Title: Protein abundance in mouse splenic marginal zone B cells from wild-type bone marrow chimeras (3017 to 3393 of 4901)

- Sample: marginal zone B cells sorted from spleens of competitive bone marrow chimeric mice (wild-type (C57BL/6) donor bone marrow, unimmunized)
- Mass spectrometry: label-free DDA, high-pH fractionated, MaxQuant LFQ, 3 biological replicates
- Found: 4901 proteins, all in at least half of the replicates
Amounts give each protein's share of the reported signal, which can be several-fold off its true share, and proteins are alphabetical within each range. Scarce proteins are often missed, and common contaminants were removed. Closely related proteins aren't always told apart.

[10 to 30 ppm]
Angio-associated migratory cell protein (Aamp); Protein AATF (Aatf); Alpha/beta hydrolase domain-containing protein 17B (Abhd17b); Malonate--CoA ligase ACSF3, mitochondrial (Acsf3); Long-chain-fatty-acid--CoA ligase 1 (Acsl1); Long-chain-fatty-acid--CoA ligase 4 (Acsl4); Actin, alpha cardiac muscle 1 (Actc1/Acta2/Actg2/…); Actin-related protein 10 (Actr10); Actin-related protein 8 (Actr8); Disintegrin and metalloproteinase domain-containing protein 10 (Adam10); Aftiphilin (Aftph); 1-acyl-sn-glycerol-3-phosphate acyltransferase alpha (Agpat1); Alkyldihydroxyacetonephosphate synthase, peroxisomal (Agps); A-kinase anchor protein 13 (Akap13); A-kinase anchor protein 8-like (Akap8l); Microtubule organization protein AKNA (Akna); Dol-P-Glc:Glc(2)Man(9)GlcNAc(2)-PP-Dol alpha-1,2-glucosyltransferase (Alg10b); RNA demethylase ALKBH5 (Alkbh5); N-acetylglucosamine-6-phosphate deacetylase (Amdhd2); Anaphase-promoting complex subunit 1 (Anapc1); Ankyrin repeat and KH domain containing 1 (Ankhd1); Rho guanine nucleotide exchange factor 7 (Arhgef7); ATPase family, AAA domain containing 2B (Atad2b); Arginyl-tRNA--protein transferase 1 (Ate1); Cyclic AMP-dependent transcription factor ATF-1 (Atf1); Autophagy protein 5 (Atg5); Ataxin-10 (Atxn10); BAG family molecular chaperone regulator 5 (Bag5); Branched-chain alpha-ketoacid dehydrogenase kinase (Bckdk).
Biogenesis of lysosome-related organelles complex 1 subunit 5 (Bloc1s5); Polycomb complex protein BMI-1 (Bmi1); BMP-2-inducible protein kinase (Bmp2k); Biorientation of chromosomes in cell division protein 1-like 1 (Bod1l); Bromodomain PHD finger transcription factor (Bptf); Basigin (Bsg); Complement C4-B (C4b); Calcium homeostasis modulator protein 2 (Calhm2); Calcium/calmodulin-dependent protein kinase type II subunit gamma (Camk2g); Capping protein, Arp2/3 and myosin-I linker protein 2 (Carmil2); Carnosine N-methyltransferase (Carnmt1); Caspase-2 (Casp2); Coiled-coil domain-containing protein 22 (Ccdc22); Mitochondrial potassium channel (Ccdc51); Coiled-coil domain-containing protein 86 (Ccdc86); Cyclin-dependent kinase 12 (Cdk12); CCAAT/enhancer-binding protein zeta (Cebpz); Centrosomal protein of 170 kDa (Cep170); Chromodomain-helicase-DNA-binding protein 8 (Chd8); CDKN1A interacting zinc finger protein 1 (Ciz1); Cytoskeleton-associated protein 5 (Ckap5); CLIP-associating protein 2 (Clasp2); Chloride channel CLIC-like protein 1 (Clcc1); Putative lipid scramblase CLPTM1 (Clptm1); Lipid scramblase CLPTM1L (Clptm1l); Citramalyl-CoA lyase, mitochondrial (Clybl); Cannabinoid receptor 2 (Cnr2); COMM domain-containing protein 7 (Commd7); Cartilage oligomeric matrix protein (Comp).
NADPH-dependent 3-demethoxyubiquinone 3-hydroxylase, mitochondrial (Coq7); Histone lysine acetyltransferase CREBBP (Crebbp); Adapter molecule crk (Crk); Cystatin-C (Cst3); Cleavage stimulation factor subunit 2 tau variant (Cstf2t); CXXC-type zinc finger protein 1 (Cxxc1); Ubiquitin carboxyl-terminal hydrolase CYLD (Cyld); DDB1- and CUL4-associated factor 1 (Dcaf1); DDB1- and CUL4-associated factor 8 (Dcaf8); Dynactin subunit 4 (Dctn4); DCN1-like protein 5 (Dcun1d5); ATP-dependent DNA helicase DDX31 (Ddx31); ATP-dependent RNA helicase DDX50 (Ddx50); DENN domain-containing protein 10 (Dennd10); Diacylglycerol kinase zeta (Dgkz); ATP-dependent RNA helicase DHX58 (Dhx58); ATP-dependent RNA helicase DHX8 (Dhx8); DIS3-like exonuclease 2 (Dis3l2); Dual specificity tyrosine-phosphorylation-regulated kinase 1A (Dyrk1a); Ethylmalonyl-CoA decarboxylase (Echdc1); Early endosome antigen 1 (Eea1); EH domain-containing protein 4 (Ehd4); EARP and GARP complex-interacting protein 1 (Eipr1); RNA polymerase II elongation factor ELL3 (Ell3); BRCA2-interacting transcriptional repressor EMSY (Emsy); Endonuclease G, mitochondrial (Endog); Cytosolic endo-beta-N-acetylglucosaminidase (Engase); Ectonucleoside triphosphate diphosphohydrolase 5 (Entpd5); General transcription and DNA repair factor IIH helicase subunit XPD (Ercc2).
3'-5' exoribonuclease 1 (Eri1); Exocyst complex component 1 (Exoc1); Exocyst complex component 2 (Exoc2); Exocyst complex component 3 (Exoc3); Fumarylacetoacetase (Fah); Protein FAM133B (Fam133b); Protein FAM98A (Fam98a); rRNA-processing protein FCF1 homolog (Fcf1); F-BAR domain only protein 1 (Fcho1); L-fucose kinase (Fcsk); Tyrosine-protein kinase Fgr (Fgr); Filamin A-interacting protein 1-like (Filip1l); FAD synthase (Flad1); Flavin-containing monooxygenase 5 (Fmo5); Formin-binding protein 4 (Fnbp4); FRY like transcription coactivator (Fryl); 40S small subunit processome assembly factor 1 (Fsaf1); Alpha-ketoglutarate-dependent dioxygenase FTO (Fto); Cyclin-G-associated kinase (Gak); UDP-glucose 4-epimerase (Gale); Galactose-1-phosphate uridylyltransferase (Galt); 1,4-alpha-glucan-branching enzyme (Gbe1); Golgi-specific brefeldin A-resistance guanine nucleotide exchange factor 1 (Gbf1); GRIP and coiled-coil domain-containing protein 1 (Gcc1); Glutamate--cysteine ligase catalytic subunit (Gclc); FAD-linked sulfhydryl oxidase ALR (Gfer); Nucleolar GTP-binding protein 2 (Gnl2); Golgin subfamily A member 2 (Golga2); Golgin subfamily A member 4 (Golga4).
Gephyrin (Gphn); Glycogen synthase kinase-3 beta (Gsk3b); Glutathione synthetase (Gss); Glutathione S-transferase kappa 1 (Gstk1); Glutathione S-transferase omega-1 (Gsto1); Maleylacetoacetate isomerase (Gstz1); General transcription factor IIH subunit 4 (Gtf2h4); General transcription factor 3C polypeptide 4 (Gtf3c4); General transcription factor 3C polypeptide 5 (Gtf3c5); Histone acetyltransferase type B catalytic subunit (Hat1); E3 ubiquitin-protein ligase HECTD3 (Hectd3); DNA helicase B (Helb); Hepatocyte growth factor-regulated tyrosine kinase substrate (Hgs); Protein Hikeshi (Hikeshi); Adenosine 5'-monophosphoramidase HINT3 (Hint3); HCLS1-binding protein 3 (Hs1bp3); Heat shock 70 kDa protein 1A (Hspa1a/Hspa1b); Hsp70-binding protein 1 (Hspbp1); Checkpoint protein HUS1 (Hus1); Iron-sulfur cluster assembly factor IBA57, mitochondrial (Iba57); Isopentenyl-diphosphate Delta-isomerase 1 (Idi1); Insulin-like growth factor-binding protein 2 (Igfbp2); Scaffold protein ILK (Ilk); 2-hydroxyacyl-CoA lyase 2 (Ilvbl); Integrator complex subunit 10 (Ints10); Integrator complex subunit 2 (Ints2); Integrator complex subunit 4 (Ints4); Importin-11 (Ipo11); Interferon regulatory factor 2-binding protein 2 (Irf2bp2).
Iron-sulfur cluster assembly 1 homolog, mitochondrial (Isca1); Integrin alpha-4 (Itga4); Tyrosine-protein kinase JAK1 (Jak1); ER lumen protein-retaining receptor 1 (Kdelr1/Kdelr2); Lysine-specific demethylase 3B (Kdm3b); 3-ketodihydrosphingosine reductase (Kdsr); Kinesin-like protein KIF2A (Kif2a); Histone-lysine N-methyltransferase 2A (Kmt2a); Protein KRI1 homolog (Kri1); Endoribonuclease LACTB2 (Lactb2); LETM1 domain-containing protein 1 (Letmd1); Hormone-sensitive lipase (Lipe); Lipase maturation factor 1 (Lmf1); Endoplasmic reticulum junction formation protein lunapark (Lnpk); Acyl-CoA:lysophosphatidylglycerol acyltransferase 1 (Lpgat1); Leucine-rich repeat-containing protein 40 (Lrrc40); Leucine-rich repeat serine/threonine-protein kinase 2 (Lrrk2); MARCKS-related protein (Marcksl1); Induced myeloid leukemia cell differentiation protein Mcl-1 homolog (Mcl1); Mediator of DNA damage checkpoint protein 1 (Mdc1); Protein MEMO1 (Memo1); Menin (Men1); Melanoma inhibitory activity protein 2 (Mia2); MIF4G domain-containing protein (Mif4gd); GATOR2 complex protein MIOS (Mios); CDK-activating kinase assembly factor MAT1 (Mnat1); DNA-3-methyladenine glycosylase (Mpg); U3 small nucleolar ribonucleoprotein protein MPP10 (Mphosph10); Large ribosomal subunit protein bL17m (Mrpl17).
Large ribosomal subunit protein bL21m (Mrpl21); Large ribosomal subunit protein bL28m (Mrpl28); Large ribosomal subunit protein mL38 (Mrpl38); Large ribosomal subunit protein mL39 (Mrpl39); Large ribosomal subunit protein mL40 (Mrpl40); Large ribosomal subunit protein mL50 (Mrpl50); Small ribosomal subunit protein uS11m (Mrps11); Small ribosomal subunit protein uS17m (Mrps17); Small ribosomal subunit protein mS40 (Mrps18b); Small ribosomal subunit protein uS2m (Mrps2); Small ribosomal subunit protein mS23 (Mrps23); Small ribosomal subunit protein mS26 (Mrps26); Small ribosomal subunit protein bS1m (Mrps28); Small ribosomal subunit protein uS7m (Mrps7); Small ribosomal subunit protein uS9m (Mrps9); Mitochondrial carrier homolog 1 (Mtch1); Mitochondrial fission regulator 1-like (Mtfr1l); Phosphatidylinositol-3,5-bisphosphate 3-phosphatase MTMR3 (Mtmr3); SOSS complex subunit B1 (Nabp2); Arylamine N-acetyltransferase 2 (Nat2); Neuroblastoma amplified sequence (Nbas); BOS complex subunit NCLN (Ncln); Nuclear receptor coactivator 3 (Ncoa3); Nuclear factor of activated T-cells, cytoplasmic 2 (Nfatc2); Peptide-N(4)-(N-acetyl-beta-glucosaminyl)asparagine amidase (Ngly1); NK-tumor recognition protein (Nktr); Nucleolar complex protein 3 homolog (Noc3l); Nucleolar protein 8 (Nol8); Nuclear receptor subfamily 2 group C member 2 (Nr2c2).
Glucocorticoid receptor (Nr3c1); E3 SUMO-protein ligase NSE2 (Nsmce2); Nuclear speckle splicing regulatory protein 1 (Nsrp1); Cytosolic purine 5'-nucleotidase (Nt5c2); Uridine diphosphate glucose pyrophosphatase NUDT14 (Nudt14); Nucleoporin Nup43 (Nup43); Protein odr-4 homolog (Odr4); Oxysterol-binding protein (Osbpl7); Oxysterol-binding protein-related protein 9 (Osbpl9); Ig lambda-1 chain C region (P01843); P2X purinoceptor 4 (P2rx4); Phosphoprotein associated with glycosphingolipid-enriched microdomains 1 (Pag1); PALM2-AKAP2 fusion protein (Pakap); PAN2-PAN3 deadenylation complex subunit Pan3 (Pan3); Probable proline--tRNA ligase, mitochondrial (Pars2); PAX3- and PAX7-binding protein 1 (Paxbp1); Protein polybromo-1 (Pbrm1); Prenylcysteine oxidase 1 (Pcyox1); Ethanolamine-phosphate cytidylyltransferase (Pcyt2); Phosphorylated adapter RNA export protein (Phax); Polyhomeotic-like protein 2 (Phc2); PHD finger protein 23 (Phf23); PHD finger protein 3 (Phf3); Phosphatidylinositol 4-kinase alpha (Pi4ka); PIH1 domain-containing protein 1 (Pih1d1); Phosphatidylinositol 4,5-bisphosphate 3-kinase catalytic subunit delta isoform (Pik3cd); Phosphatidylinositol transfer protein beta isoform (Pitpnb); Polymerase delta-interacting protein 2 (Poldip2); DNA-directed RNA polymerase I subunit RPA34 (Polr1g).
DNA-directed RNA polymerase II subunit RPB9 (Polr2i); Nuclear envelope pore membrane protein POM 121 (Pom121); Processing of precursor 1, ribonuclease P/MRP family, (S. cerevisiae) (Pop1); Ribonuclease P protein subunit p29 (Pop4); Protein phosphatase 1F (Ppm1f); E3 ubiquitin-protein ligase PPP1R11 (Ppp1r11); Phosphatidylinositol 3,4,5-trisphosphate-dependent Rac exchanger 1 protein (Prex1); 5'-AMP-activated protein kinase subunit beta-1 (Prkab1); Prostaglandin E synthase 2 (Ptges2); Tyrosine-protein phosphatase non-receptor type 7 (Ptpn7); Splicing factor C9orf78 homolog (Q3TQI7); UPF0688 protein C1orf174 homolog (Q80WR5); Glutamyl-tRNA(Gln) amidotransferase subunit A, mitochondrial (Qrsl1); Queuine tRNA-ribosyltransferase catalytic subunit 1 (Qtrt1); Ras-related protein Rab-30 (Rab30); Cell cycle checkpoint control protein RAD9A (Rad9a); Ral GTPase-activating protein subunit beta (Ralgapb); Ribokinase (Rbks); Probable RNA-binding protein 19 (Rbm19); RNA-binding protein 34 (Rbm34); Retinol dehydrogenase 11 (Rdh11); Retinol dehydrogenase 13 (Rdh13); RalBP1-associated Eps domain-containing protein 1 (Reps1); Replication factor C subunit 1 (Rfc1); Replication factor C subunit 5 (Rfc5); Riboflavin kinase (Rfk); GTP-binding protein Rheb (Rheb); E3 ubiquitin-protein ligase RING1 (Ring1); RAD50-interacting protein 1 (Rint1).
Receptor-interacting serine/threonine-protein kinase 1 (Ripk1); Regulator of MON1-CCZ1 complex (Rmc1); Ribonuclease H2 subunit B (Rnaseh2b); Ribonuclease H2 subunit C (Rnaseh2c); Replication protein A 14 kDa subunit (Rpa3); Ribulose-phosphate 3-epimerase (Rpe); Ribosome production factor 1 (Rpf1); Ribonuclease P protein subunit p38 (Rpp38); Regulation of nuclear pre-mRNA domain-containing protein 1A (Rprd1a); Ribosomal RNA processing protein 36 homolog (Rrp36); Lysine-specific demethylase 9 (Rsbn1); Serine/Arginine-related protein 53 (Rsrc1); Run domain Beclin-1-interacting and cysteine-rich domain-containing protein (Rubcn); Runt-related transcription factor 1 (Runx1); Runt-related transcription factor 3 (Runx3); Retinoic acid receptor RXR-beta (Rxrb); Histone deacetylase complex subunit SAP30 (Sap30); Splicing factor, arginine/serine-rich 19 (Scaf1); Acyl-CoA desaturase 1 (Scd1/Scd3/Scd2); Retinoid-inducible serine carboxypeptidase (Scpep1); SCY1-like protein 2 (Scyl2); Protein transport protein Sec23A (Sec23a); SEC24 homolog B, COPII coat complex component (Sec24b); Translocation protein SEC63 homolog (Sec63); Protein sel-1 homolog 1 (Sel1l); Protein adenylyltransferase SelO, mitochondrial (Selenoo); Selenoprotein S (Selenos); Histone-lysine N-methyltransferase SETD1A (Setd1a); Splicing factor, suppressor of white-apricot homolog (Sfswap).
Sphingosine-1-phosphate phosphatase 1 (Sgpp1); SHC-transforming protein 1 (Shc1); Sigma non-opioid intracellular receptor 1 (Sigmar1); NAD-dependent protein deacetylase sirtuin-2 (Sirt2); Superkiller complex protein 3 (Skic3); SLAIN motif-containing protein 2 (Slain2); Amino acid transporter heavy chain SLC3A2 (Slc3a2); Sodium/hydrogen exchanger 7 (Slc9a7); Stromal membrane-associated protein 1 (Smap1); Synaptosomal-associated protein 23 (Snap23); Sorting nexin-15 (Snx15); Serine palmitoyltransferase 2 (Sptlc2); Snf2-related CREBBP activator protein (Srcap); Cohesin subunit SA-1 (Stag1); Stomatin (Stom); Syntaxin-4 (Stx4); ATP-dependent RNA helicase SUPV3L1, mitochondrial (Supv3l1); Pre-mRNA-splicing factor SYF2 (Syf2); Translational activator of cytochrome c oxidase 1 (Taco1); TATA-box binding protein associated factor 4 (Taf4); Transcription initiation factor TFIID subunit 9B (Taf9b); Tapasin-related protein (Tapbpl); Tubulin-specific chaperone C (Tbcc); Tubulin-specific chaperone E (Tbce); TATA box-binding protein-like 1 (Tbpl1); THO complex subunit 3 (Thoc3); Mitochondrial import inner membrane translocase subunit Tim22 (Timm22); Mitochondrial import inner membrane translocase subunit Tim23 (Timm23); Mitochondrial import inner membrane translocase subunit Tim29 (Timm29).
Mitochondrial import inner membrane translocase subunit Tim9 (Timm9); Thymidine kinase 2, mitochondrial (Tk2); Serine/threonine-protein kinase tousled-like 1 (Tlk1); Toll-like receptor 3 (Tlr3); Calcium load-activated calcium channel (Tmco1); Transmembrane emp24 domain-containing protein 2 (Tmed2); Protein TMED8 (Tmed8); Transmembrane protein 192 (Tmem192); Transmembrane protein 214 (Tmem214); Cell cycle control protein 50A (Tmem30a); Toll-interacting protein (Tollip); Target of Myb1 membrane trafficking protein (Tom1); Mitochondrial import receptor subunit TOM40B (Tomm40l); Tripeptidyl-peptidase 1 (Tpp1); Tumor protein p63-regulated gene 1-like protein (Tprg1l); TNF receptor-associated factor 5 (Traf5); Trafficking protein particle complex subunit 13 (Trappc13); Trafficking protein particle complex 8 (Trappc8); Tripartite motif-containing protein 14 (Trim14); tRNA (adenine(58)-N(1))-methyltransferase catalytic subunit TRMT61A (Trmt61a); U5 small nuclear ribonucleoprotein TSSC4 (Tssc4); Tetratricopeptide repeat protein 1 (Ttc1); Gamma-tubulin complex component 2 (Tubgcp2); Gamma-tubulin complex component 3 (Tubgcp3); Speckle targeted PIP5K1A-regulated poly(A) polymerase (Tut1); Terminal uridylyltransferase 4 (Tut4); Thioredoxin-like protein 4A (Txnl4a); Ubiquitin-like modifier-activating enzyme 5 (Uba5); Ubiquitin-associated domain-containing protein 2 (Ubac2).
Ubiquitin-conjugating enzyme E2 Q1 (Ube2q1); E3 ubiquitin-protein ligase UBR1 (Ubr1); Ubiquitin-fold modifier-conjugating enzyme 1 (Ufc1); Protein unc-119 homolog B (Unc119b); Uracil phosphoribosyltransferase homolog (Uprt); Ubiquitin carboxyl-terminal hydrolase 19 (Usp19); Ubiquitin carboxyl-terminal hydrolase 48 (Usp48); Vacuolar ATPase assembly protein VMA22 (Vma22); Vacuolar protein sorting-associated protein 28 homolog (Vps28); Vacuolar protein sorting-associated protein 41 homolog (Vps41); Vacuolar protein sorting-associated protein 72 homolog (Vps72); Wings apart-like protein homolog (Wapl); WD repeat-containing protein 26 (Wdr26); tRNA (34-2'-O)-methyltransferase regulator WDR6 (Wdr6); WD repeat-containing protein 74 (Wdr74); Serine/threonine-protein kinase WNK1 (Wnk1); DNA repair protein complementing XP-C cells homolog (Xpc); Exportin-4 (Xpo4); Exportin-T (Xpot); ATP-dependent zinc metalloprotease YME1L1 (Yme1l1); Z-DNA-binding protein 1 (Zbp1); Zinc finger CCCH-type with G patch domain-containing protein (Zgpat); Zinc fingers and homeoboxes protein 2 (Zhx2); Zinc finger MYM-type protein 2 (Zmym2); Zinc finger MYND domain-containing protein 11 (Zmynd11); Zinc finger protein 143 (Znf143); Zinc finger protein 787 (Znf787); Zinc finger protein 800 (Znf800); Centromere/kinetochore protein zw10 homolog (Zw10).